PRDX1 (Peroxiredoxin-1), Equus caballus

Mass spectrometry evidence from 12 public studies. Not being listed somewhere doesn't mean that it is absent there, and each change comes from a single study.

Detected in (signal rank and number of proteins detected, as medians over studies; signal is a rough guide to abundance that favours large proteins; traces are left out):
yolk sac fluid  rank 7 of 660 (1 study)
endometrium  rank 32 of 2000 (1 study)
uterine fluid  rank 18 of 360 (1 study)
articular cartilage  rank 75 of 3000 (1 study)
myofibroblasts  rank 94 of 3200 (1 study)
right atrium  rank 97 of 3000 (1 study)
common digital extensor tendon  rank 120 of 3800 (1 study)
superficial digital flexor tendon  rank 140 of 4600 (1 study)
dental pulp  rank 65 of 880 (1 study)
deep digital flexor tendon  rank 140 of 3900 (1 study)
left ventricle  rank 130 of 2700 (1 study)
left atrium  rank 180 of 2800 (2 studies, 110 to 260)
synovial fluid  rank 120 of 420 (2 studies, 90 to 160)
seminal plasma  rank 280 of 550 (1 study)

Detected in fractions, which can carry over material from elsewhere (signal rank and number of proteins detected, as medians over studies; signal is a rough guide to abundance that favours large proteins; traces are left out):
superficial digital flexor tendon, interfascicular matrix  rank 44 of 370 (1 study)
superficial digital flexor tendon, fascicles  rank 36 of 230 (1 study)
co-culture, culture medium  rank 140 of 600 (1 study)